imp-3, IntraMembrane Protease (IMPAS) family in Caenorhabditis elegans

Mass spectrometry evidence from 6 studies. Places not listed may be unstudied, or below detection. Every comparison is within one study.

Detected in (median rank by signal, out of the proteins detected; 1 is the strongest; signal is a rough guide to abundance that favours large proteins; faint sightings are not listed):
whole organism — #3100 of 5300 (1 study)
young adult — #3300 of 5400 (1 study)

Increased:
whole Caenorhabditis elegans worms; ufd-3 mutant vs wild type: 1.9x (n=3)

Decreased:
whole L1 larvae of Caenorhabditis elegans lin-52(n771) mutants; UV-B (60 mJ/cm2, 6 h) vs mock treatment: 1.9x (n=5)
insoluble fraction of lysate from non-synchronized hsp-17 deletion Caenorhabditis elegans heated at 37 °C; added Sip1 vs no added chaperone: 3.7x (n=4)

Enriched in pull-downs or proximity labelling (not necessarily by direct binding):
streptavidin pull-downs from whole-worm lysates of Caenorhabditis elegans; SUTU-7::TurboID pull-down vs rab-3 promoter TurboID control pull-down: 22x (n=3)